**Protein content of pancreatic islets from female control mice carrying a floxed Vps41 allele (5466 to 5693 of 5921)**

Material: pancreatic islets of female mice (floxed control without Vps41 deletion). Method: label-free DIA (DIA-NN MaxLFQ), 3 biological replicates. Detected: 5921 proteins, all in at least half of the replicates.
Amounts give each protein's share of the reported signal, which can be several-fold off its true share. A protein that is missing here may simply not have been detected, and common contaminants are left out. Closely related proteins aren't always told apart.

| symbol | protein id | protein name | amount (ppm) | seen in |
| --- | --- | --- | --- | --- |
| Cdc42ep4 | Q9JM96 | Cdc42 effector protein 4 | 3.2 | 2/3 |
| Phf6 | Q9D4J7 | PHD finger protein 6 | 3.2 | 3/3 |
| Birc2 | Q62210 | Baculoviral IAP repeat-containing protein 2 | 3.1 | 2/3 |
| Dcaf5 | Q80T85 | DDB1- and CUL4-associated factor 5 | 3.1 | 3/3 |
| Wdr19 | Q3UGF1 | WD repeat-containing protein 19 | 3.1 | 3/3 |
| Zhx3 | Q8C0Q2 | Zinc fingers and homeoboxes protein 3 | 3.1 | 3/3 |
| Paxip1 | Q6NZQ4 | PAX-interacting protein 1 | 3.1 | 2/3 |
| Dhx16 | G3X8X0 | DEAH (Asp-Glu-Ala-His) box polypeptide 16 | 3.1 | 3/3 |
| Atp9b | P98195 | Probable phospholipid-transporting ATPase IIB | 3.1 | 3/3 |
| Ptprm | P28828 | Receptor-type tyrosine-protein phosphatase mu | 3.1 | 3/3 |
| Thbs4 | Q9Z1T2 | Thrombospondin-4 | 3.1 | 2/3 |
| Tanc1 | Q0VGY8 | Protein TANC1 | 3.1 | 3/3 |
| Mfn1 | Q811U4 | Mitofusin-1 | 3.1 | 3/3 |
| Oscp1 | Q8BHW2 | Protein OSCP1 | 3.1 | 3/3 |
| Pcsk6 | E9Q4D0 | Proprotein convertase subtilisin/kexin type 6 | 3.1 | 2/3 |
| Tnfaip8l2 | Q9D8Y7 | Tumor necrosis factor alpha-induced protein 8-like protein 2 | 3.1 | 2/3 |
| Camsap1 | A2AHC3 | Calmodulin-regulated spectrin-associated protein 1 | 3.1 | 2/3 |
| Zdhhc3 | Q8R173 | Palmitoyltransferase ZDHHC3 | 3.1 | 3/3 |
| Ift27 | Q9D0P8 | Intraflagellar transport protein 27 homolog | 3.1 | 2/3 |
| Cblb | Q3TTA7 | E3 ubiquitin-protein ligase CBL-B | 3 | 3/3 |
| Rchy1 | Q9CR50 | RING finger and CHY zinc finger domain-containing protein 1 | 3 | 3/3 |
| Brap | Q99MP8 | BRCA1-associated protein | 3 | 3/3 |
| Gtf3c2 | Q8BL74 | General transcription factor 3C polypeptide 2 | 3 | 3/3 |
| Ina | P46660 | Alpha-internexin | 3 | 2/3 |
| Nudt12 | Q9DCN1 | NAD-capped RNA hydrolase NUDT12 | 3 | 3/3 |
| Bst2 | Q8R2Q8 | Bone marrow stromal antigen 2 | 3 | 3/3 |
| Chchd10 | Q7TNL9 | Coiled-coil-helix-coiled-coil-helix domain-containing 10 | 3 | 2/3 |
| Cacna1c | Q01815 | Voltage-dependent L-type calcium channel subunit alpha-1C | 3 | 2/3 |
| Pxylp1 | Q8BHA9 | 2-phosphoxylose phosphatase 1 | 3 | 3/3 |
| Prox1 | P48437 | Prospero homeobox protein 1 | 3 | 3/3 |
| Mrpl2 | Q9D773 | Large ribosomal subunit protein uL2m | 3 | 3/3 |
| Tsc22d4 | Q9EQN3 | TSC22 domain family protein 4 | 3 | 2/3 |
| Srgap2 | Q91Z67 | SLIT-ROBO Rho GTPase-activating protein 2 | 3 | 3/3 |
| Gnl2 | Q99LH1 | Nucleolar GTP-binding protein 2 | 3 | 3/3 |
| Prkcd | P28867 | Protein kinase C delta type | 3 | 2/3 |
| Ccdc88a | Q5SNZ0 | Girdin | 3 | 3/3 |
| Btd | Q8CIF4 | Biotinidase | 3 | 3/3 |
| Rpp38 | Q80UU2 | Ribonuclease P protein subunit p38 | 3 | 3/3 |
| Farp2 | Q91VS8 | FERM, ARHGEF and pleckstrin domain-containing protein 2 | 3 | 3/3 |
| Rab31 | Q921E2 | Ras-related protein Rab-31 | 2.9 | 3/3 |
| Btnl9 | Q8BJE2 | Butyrophilin-like protein 9 | 2.9 | 3/3 |
| Nrbf2 | Q8VCQ3 | Nuclear receptor-binding factor 2 | 2.9 | 3/3 |
| Smim1 | P0C8K7 | Small integral membrane protein 1 | 2.9 | 3/3 |
| Palmd | Q9JHU2 | Palmdelphin | 2.9 | 2/3 |
| Wnk4 | Q80UE6 | Serine/threonine-protein kinase WNK4 | 2.9 | 3/3 |
| Gbp9 | Q8BTS3 | Guanylate-binding protein 9 | 2.9 | 3/3 |
| Dph1 | Q5NCQ5 | 2-(3-amino-3-carboxypropyl)histidine synthase subunit 1 | 2.9 | 3/3 |
| Mars2 | Q499X9 | Methionine--tRNA ligase, mitochondrial | 2.9 | 3/3 |
| Rfc3 | Q8R323 | Replication factor C subunit 3 | 2.9 | 3/3 |
| Ap5s1 | Q9D742 | AP-5 complex subunit sigma-1 | 2.9 | 3/3 |
| Znf687 | Q9D2D7 | Zinc finger protein 687 | 2.9 | 3/3 |
| S100b | P50114 | Protein S100-B | 2.9 | 3/3 |
| Fgd4 | Q91ZT5 | FYVE, RhoGEF and PH domain-containing protein 4 | 2.9 | 3/3 |
| Phaf1 | Q922R1 | Phagosome assembly factor 1 | 2.9 | 3/3 |
| Nsd3 | Q6P2L6 | Histone-lysine N-methyltransferase NSD3 | 2.9 | 2/3 |
| Coq10a | A0A1W2P7G5 | Coenzyme Q10A | 2.9 | 3/3 |
| 4930430F08Rik | A0A1W2P7E2 | RIKEN cDNA 4930430F08 gene | 2.9 | 3/3 |
| Arhgef18 | Q6P9R4 | Rho guanine nucleotide exchange factor 18 | 2.9 | 3/3 |
| Fut11 | Q8BHC9 | GDP-fucose protein O-fucosyltransferase 4 | 2.9 | 3/3 |
| Riox1 | Q9JJF3 | Ribosomal oxygenase 1 | 2.9 | 3/3 |
| Atg13 | Q91YI1 | Autophagy-related protein 13 | 2.9 | 3/3 |
| Ripk2 | P58801 | Receptor-interacting serine/threonine-protein kinase 2 | 2.9 | 3/3 |
| Rrp8 | Q9DB85 | Ribosomal RNA-processing protein 8 | 2.9 | 3/3 |
| Ctu2 | Q3U308 | Cytoplasmic tRNA 2-thiolation protein 2 | 2.9 | 3/3 |
| Sms | P97355 | Spermine synthase | 2.9 | 3/3 |
| Scai | Q8C8N2 | Protein SCAI | 2.9 | 3/3 |
| Dgkz | Q80UP3 | Diacylglycerol kinase zeta | 2.9 | 3/3 |
| Tspyl4 | Q8VD63 | Testis-specific Y-encoded-like protein 4 | 2.8 | 3/3 |
| Vsig10 | D3YX43 | V-set and immunoglobulin domain-containing protein 10 | 2.8 | 2/3 |
| Ano8 | Q6PB70 | Anoctamin-8 | 2.8 | 3/3 |
| Mbp | P04370 | Myelin basic protein | 2.8 | 3/3 |
| Ptpru | B1AUH1 | Receptor-type tyrosine-protein phosphatase U | 2.8 | 3/3 |
| Stard13 | Q923Q2 | StAR-related lipid transfer protein 13 | 2.8 | 3/3 |
| Aasdhppt | Q9CQF6 | L-aminoadipate-semialdehyde dehydrogenase-phosphopantetheinyl transferase | 2.8 | 3/3 |
| Chchd1 | Q9CQA6 | Small ribosomal subunit protein mS37 | 2.8 | 3/3 |
| Alpl | P09242 | Alkaline phosphatase, tissue-nonspecific isozyme | 2.8 | 3/3 |
| Traf2 | P39429 | TNF receptor-associated factor 2 | 2.8 | 3/3 |
| Lamb1 | P02469 | Laminin subunit beta-1 | 2.8 | 3/3 |
| Eif4enif1 | Q9EST3 | Eukaryotic translation initiation factor 4E transporter | 2.8 | 3/3 |
| P3h1 | Q3V1T4 | Prolyl 3-hydroxylase 1 | 2.8 | 3/3 |
| Calcrl | Q9R1W5 | Calcitonin gene-related peptide type 1 receptor | 2.8 | 3/3 |
| Ttc8 | Q8VD72 | Tetratricopeptide repeat protein 8 | 2.8 | 2/3 |
| Nmd3 | Q99L48 | 60S ribosomal export protein NMD3 | 2.8 | 3/3 |
| Cyp2d22 | Q9JKY7 | Cytochrome P450 CYP2D22 | 2.8 | 3/3 |
| Rnf220 | Q6PDX6 | E3 ubiquitin-protein ligase Rnf220 | 2.8 | 2/3 |
| Mindy3 | Q9CV28 | Ubiquitin carboxyl-terminal hydrolase MINDY-3 | 2.8 | 3/3 |
| Mlkl | Q9D2Y4 | Mixed lineage kinase domain-like protein | 2.8 | 2/3 |
| Cep41 | Q99NF3 | Centrosomal protein of 41 kDa | 2.7 | 3/3 |
| Kifc3 | O35231 | Kinesin-like protein KIFC3 | 2.7 | 3/3 |
| Cd59a | O55186 | CD59A glycoprotein | 2.7 | 3/3 |
| Lyn | P25911 | Tyrosine-protein kinase Lyn | 2.7 | 2/3 |
| Chmp6 | P0C0A3 | Charged multivesicular body protein 6 | 2.7 | 3/3 |
| Mon1a | Q6PDG8 | Vacuolar fusion protein MON1 homolog A | 2.7 | 3/3 |
| Susd2 | Q9DBX3 | Sushi domain-containing protein 2 | 2.7 | 2/3 |
| Mlx | O08609 | Max-like protein X | 2.7 | 3/3 |
| Tnip1 | Q9WUU8 | TNFAIP3-interacting protein 1 | 2.7 | 3/3 |
| Ireb2 | Q811J3 | Iron-responsive element-binding protein 2 | 2.7 | 3/3 |
| Ccnd2 | P30280 | G1/S-specific cyclin-D2 | 2.7 | 3/3 |
| S100a16 | Q9D708 | Protein S100-A16 | 2.7 | 3/3 |
| Nfya | P23708 | Nuclear transcription factor Y subunit alpha | 2.7 | 3/3 |
| Eif2ak4 | Q9QZ05 | eIF-2-alpha kinase GCN2 | 2.7 | 3/3 |
| Dhrs11 | Q3U0B3 | Dehydrogenase/reductase SDR family member 11 | 2.7 | 3/3 |
| Pusl1 | A2ADA5 | tRNA pseudouridine synthase-like 1 | 2.6 | 3/3 |
| Plgrkt | Q9D3P8 | Plasminogen receptor (KT) | 2.6 | 2/3 |
| Slfn5 | Q8CBA2 | Schlafen family member 5 | 2.6 | 3/3 |
| Zscan26 | Q5RJ54 | Zinc finger and SCAN domain-containing protein 26 | 2.6 | 3/3 |
| Brat1 | Q8C3R1 | Integrator complex assembly factor BRAT1 | 2.6 | 3/3 |
| Vps37b | Q8R0J7 | Vacuolar protein sorting-associated protein 37B | 2.6 | 3/3 |
| Bicd1 | Q8BR07 | Protein bicaudal D homolog 1 | 2.6 | 3/3 |
| Casp9 | Q8C3Q9 | Caspase-9 | 2.6 | 3/3 |
| Tlcd1 | Q99JT6 | TLC domain-containing protein 1 | 2.6 | 2/3 |
| Rnf213 | E9Q555 | E3 ubiquitin-protein ligase RNF213 | 2.6 | 3/3 |
| Adam15 | O88839 | Disintegrin and metalloproteinase domain-containing protein 15 | 2.6 | 2/3 |
| Prkd1 | Q62101 | Serine/threonine-protein kinase D1 | 2.6 | 3/3 |
| Ephx2 | P34914 | Bifunctional epoxide hydrolase 2 | 2.6 | 2/3 |
| Map9 | Q3TRR0 | Microtubule-associated protein 9 | 2.6 | 3/3 |
| Map4k5 | Q8BPM2 | Mitogen-activated protein kinase kinase kinase kinase 5 | 2.6 | 3/3 |
| Sec14l1 | A8Y5H7 | SEC14-like protein 1 | 2.5 | 3/3 |
| Ipo11 | Q8K2V6 | Importin-11 | 2.5 | 3/3 |
| Nop14 | Q8R3N1 | Nucleolar protein 14 | 2.5 | 3/3 |
| Palld | Q9ET54 | Palladin | 2.5 | 2/3 |
| Fars2 | Q99M01 | Phenylalanine--tRNA ligase, mitochondrial | 2.5 | 2/3 |
| Nav2 | V9GXT3 | Neuron navigator 2 | 2.5 | 3/3 |
| Tceal9 | Q9DD24 | Transcription elongation factor A protein-like 9 | 2.5 | 3/3 |
| Anapc7 | Q9WVM3 | Anaphase-promoting complex subunit 7 | 2.5 | 3/3 |
| Epg5 | Q80TA9 | Ectopic P granules protein 5 homolog | 2.5 | 3/3 |
| Fads2 | Q9Z0R9 | Acyl-CoA 6-desaturase | 2.5 | 3/3 |
| Kank2 | Q8BX02 | KN motif and ankyrin repeat domain-containing protein 2 | 2.5 | 3/3 |
| Ahdc1 | Q6PAL7 | Transcription factor Gibbin | 2.5 | 3/3 |
| Ap5z1 | Q3U829 | AP-5 complex subunit zeta-1 | 2.5 | 3/3 |
| Fdft1 | P53798 | Squalene synthase | 2.5 | 3/3 |
| Sv2b | Q8BG39 | Synaptic vesicle glycoprotein 2B | 2.5 | 3/3 |
| Shank3 | Q4ACU6 | SH3 and multiple ankyrin repeat domains protein 3 | 2.5 | 3/3 |
| Ccnt2 | Q7TQK0 | Cyclin-T2 | 2.5 | 3/3 |
| Klhdc4 | Q921I2 | Kelch domain-containing protein 4 | 2.5 | 3/3 |
| Acox3 | Q9EPL9 | Peroxisomal acyl-coenzyme A oxidase 3 | 2.5 | 3/3 |
| Cer1 | O55233 | Cerberus | 2.5 | 3/3 |
| Mast3 | Q3U214 | Microtubule-associated serine/threonine-protein kinase 3 | 2.5 | 3/3 |
| Dock6 | Q8VDR9 | Dedicator of cytokinesis protein 6 | 2.5 | 3/3 |
| Otud7b | B2RUR8 | OTU domain-containing protein 7B | 2.5 | 3/3 |
| Ppp1r14b | Q62084 | Protein phosphatase 1 regulatory subunit 14B | 2.4 | 3/3 |
| Fmn2 | Q9JL04 | Formin-2 | 2.4 | 3/3 |
| Tbc1d8 | Q9Z1A9 | TBC1 domain family member 8 | 2.4 | 2/3 |
| Herc2 | Q4U2R1 | E3 ubiquitin-protein ligase HERC2 | 2.4 | 3/3 |
| Camk2n1 | Q6QWF9 | Calcium/calmodulin-dependent protein kinase II inhibitor 1 | 2.4 | 3/3 |
| Dhx8 | A2A4P0 | ATP-dependent RNA helicase DHX8 | 2.4 | 3/3 |
| Trim65 | Q8BFW4 | E3 ubiquitin-protein ligase TRIM65 | 2.4 | 3/3 |
| Dop1a | Q8BL99 | Protein DOP1A | 2.4 | 3/3 |
| Ubr7 | Q8BU04 | Putative E3 ubiquitin-protein ligase UBR7 | 2.4 | 2/3 |
| Mre11 | Q61216 | Double-strand break repair protein MRE11 | 2.4 | 2/3 |
| Timm21 | Q8CCM6 | Mitochondrial import inner membrane translocase subunit Tim21 | 2.4 | 3/3 |
| Tm7sf3 | Q9CRG1 | Transmembrane 7 superfamily member 3 | 2.4 | 2/3 |
| Ca1 | P13634 | Carbonic anhydrase 1 | 2.4 | 2/3 |
| Tut7 | Q5BLK4 | Terminal uridylyltransferase 7 | 2.4 | 3/3 |
| Nudt18 | Q3U2V3 | 8-oxo-dGDP phosphatase NUDT18 | 2.4 | 3/3 |
| Nrip2 | Q9JHR9 | Nuclear receptor-interacting protein 2 | 2.4 | 3/3 |
| Arid2 | E9Q7E2 | AT-rich interactive domain-containing protein 2 | 2.4 | 2/3 |
| Mctp1 | E9PV86 | Multiple C2 and transmembrane domain-containing protein 1 | 2.4 | 2/3 |
| Jmjd7 | P0C872 | Bifunctional peptidase and (3S)-lysyl hydroxylase Jmjd7 | 2.4 | 3/3 |
| Utp18 | Q5SSI6 | U3 small nucleolar RNA-associated protein 18 homolog | 2.4 | 3/3 |
| Rbm34 | Q8C5L7 | RNA-binding protein 34 | 2.4 | 3/3 |
| Prlr | Q08501 | Prolactin receptor | 2.4 | 2/3 |
| Taf8 | Q9EQH4 | Transcription initiation factor TFIID subunit 8 | 2.4 | 3/3 |
| Pde1c | Q64338 | Dual specificity calcium/calmodulin-dependent 3',5'-cyclic nucleotide phosphodiesterase 1C | 2.3 | 3/3 |
| Plekho2 | Q8K124 | Pleckstrin homology domain-containing family O member 2 | 2.3 | 2/3 |
| Dnajb6 | O54946 | DnaJ homolog subfamily B member 6 | 2.3 | 3/3 |
| Mthfr | Q9WU20 | Methylenetetrahydrofolate reductase (NADPH) | 2.3 | 3/3 |
| Dusp19 | Q8K4T5 | Dual specificity protein phosphatase 19 | 2.3 | 3/3 |
| Osbpl3 | Q9DBS9 | Oxysterol-binding protein-related protein 3 | 2.3 | 3/3 |
| Mdn1 | A2ANY6 | Midasin | 2.3 | 3/3 |
| Gsta3 | P30115 | Glutathione S-transferase A3 | 2.3 | 2/3 |
| FRRS1 | Q8K385 | Ferric-chelate reductase 1 | 2.3 | 3/3 |
| Dpp10 | Q6NXK7 | Inactive dipeptidyl peptidase 10 | 2.3 | 3/3 |
| Mthfd2l | D3YZG8 | Bifunctional methylenetetrahydrofolate dehydrogenase/cyclohydrolase 2, mitochondrial | 2.3 | 3/3 |
| Mapk8ip3 | Q9ESN9 | C-Jun-amino-terminal kinase-interacting protein 3 | 2.3 | 3/3 |
| Nsun6 | Q7TS68 | tRNA (cytosine(72)-C(5))-methyltransferase NSUN6 | 2.3 | 3/3 |
| Trim33 | Q99PP7 | E3 ubiquitin-protein ligase TRIM33 | 2.3 | 3/3 |
| Magi1 | Q6RHR9 | Membrane-associated guanylate kinase, WW and PDZ domain-containing protein 1 | 2.3 | 3/3 |
| Ralgapa2 | A3KGS3 | Ral GTPase-activating protein subunit alpha-2 | 2.3 | 3/3 |
| Arhgap32 | Q811P8 | Rho GTPase-activating protein 32 | 2.3 | 3/3 |
| Tmem67 | Q8BR76 | Meckelin | 2.3 | 3/3 |
| Nbr1 | P97432 | Next to BRCA1 gene 1 protein | 2.3 | 2/3 |
| Clcn7 | O70496 | H(+)/Cl(-) exchange transporter 7 | 2.3 | 3/3 |
| Tbc1d4 | Q8BYJ6 | TBC1 domain family member 4 | 2.2 | 2/3 |
| Crlf3 | Q9Z2L7 | Cytokine receptor-like factor 3 | 2.2 | 3/3 |
| Znf787 | Q8BIF9 | Zinc finger protein 787 | 2.2 | 3/3 |
| Utp14a | Q640M1 | U3 small nucleolar RNA-associated protein 14 homolog A | 2.2 | 3/3 |
| Pja1 | O55176 | E3 ubiquitin-protein ligase Praja-1 | 2.2 | 3/3 |
| Col28a1 | Q2UY11 | Collagen alpha-1(XXVIII) chain | 2.2 | 2/3 |
| Rai1 | Q61818 | Retinoic acid-induced protein 1 | 2.2 | 3/3 |
| Slc8a1 | P70414 | Sodium/calcium exchanger 1 | 2.2 | 3/3 |
| Cpsf4 | Q8BQZ5 | Cleavage and polyadenylation specificity factor subunit 4 | 2.2 | 3/3 |
| Bco2 | Q99NF1 | Carotenoid-cleaving dioxygenase, mitochondrial | 2.2 | 3/3 |
| Ccnt1 | Q9QWV9 | Cyclin-T1 | 2.2 | 3/3 |
| Hsd3b7 | Q9EQC1 | 3 beta-hydroxysteroid dehydrogenase type 7 | 2.2 | 2/3 |
| Kcnh2 | O35219 | Voltage-gated inwardly rectifying potassium channel KCNH2 | 2.2 | 3/3 |
| Rbm28 | Q8CGC6 | RNA-binding protein 28 | 2.2 | 3/3 |
| Tuft1 | O08970 | Tuftelin | 2.2 | 2/3 |
| Pdlim4 | P70271 | PDZ and LIM domain protein 4 | 2.2 | 2/3 |
| Inpp5b | Q8K337 | Type II inositol 1,4,5-trisphosphate 5-phosphatase | 2.1 | 3/3 |
| Dpy19l4 | A2AJQ3 | Probable C-mannosyltransferase DPY19L4 | 2.1 | 2/3 |
| Atp8a2 | P98200 | Phospholipid-transporting ATPase IB | 2.1 | 3/3 |
| Samd9l | Q69Z37 | Sterile alpha motif domain-containing protein 9-like | 2.1 | 3/3 |
| Rilpl1 | Q9JJC6 | RILP-like protein 1 | 2.1 | 3/3 |
| Rab11fip5 | Q8R361 | Rab11 family-interacting protein 5 | 2.1 | 3/3 |
| Caskin2 | Q8VHK1 | Caskin-2 | 2.1 | 3/3 |
| Bod1l | E9Q6J5 | Biorientation of chromosomes in cell division protein 1-like 1 | 2.1 | 3/3 |
| Cgref1 | Q8R1U2 | Cell growth regulator with EF hand domain protein 1 | 2.1 | 3/3 |
| Nudt13 | Q8JZU0 | NAD(P)H pyrophosphatase NUDT13, mitochondrial | 2.1 | 3/3 |
| Rxra | P28700 | Retinoic acid receptor RXR-alpha | 2.1 | 3/3 |
| Jund | P15066 | Transcription factor JunD | 2.1 | 2/3 |
| Prkab2 | Q6PAM0 | 5'-AMP-activated protein kinase subunit beta-2 | 2.1 | 3/3 |
| Arhgap21 | Q6DFV3 | Rho GTPase-activating protein 21 | 2.1 | 3/3 |
| Glipr2 | Q9CYL5 | Golgi-associated plant pathogenesis-related protein 1 | 2.1 | 2/3 |
| Cdc34 | Q8CFI2 | Ubiquitin-conjugating enzyme E2 R1 | 2.1 | 2/3 |
| Pex16 | Q91XC9 | Peroxisomal membrane protein PEX16 | 2.1 | 3/3 |
| Btaf1 | E9QAE3 | B-TFIID TATA-box-binding protein-associated factor 1 | 2.1 | 3/3 |
| Ikbip | Q9DBZ1 | Inhibitor of nuclear factor kappa-B kinase-interacting protein | 2.1 | 3/3 |
| Micu1 | Q8VCX5 | Calcium uptake protein 1, mitochondrial | 2 | 2/3 |
| Fbxw11 | Q5SRY7 | F-box/WD repeat-containing protein 11 | 2 | 3/3 |
| Abhd5 | Q9DBL9 | 1-acylglycerol-3-phosphate O-acyltransferase ABHD5 | 2 | 3/3 |
| Oxnad1 | Q8VE38 | Oxidoreductase NAD-binding domain-containing protein 1 | 2 | 3/3 |
| Pik3r1 | P26450 | Phosphatidylinositol 3-kinase regulatory subunit alpha | 2 | 3/3 |
| Pdgfrl | Q6PE55 | Platelet-derived growth factor receptor-like protein | 2 | 3/3 |
| Pbld1 | Q9DCG6 | Phenazine biosynthesis-like domain-containing protein 1 | 2 | 3/3 |
| Mphosph8 | Q3TYA6 | M-phase phosphoprotein 8 | 2 | 3/3 |
| Shroom3 | Q9QXN0 | Protein Shroom3 | 2 | 3/3 |
| Slc23a2 | Q9EPR4 | Solute carrier family 23 member 2 | 2 | 3/3 |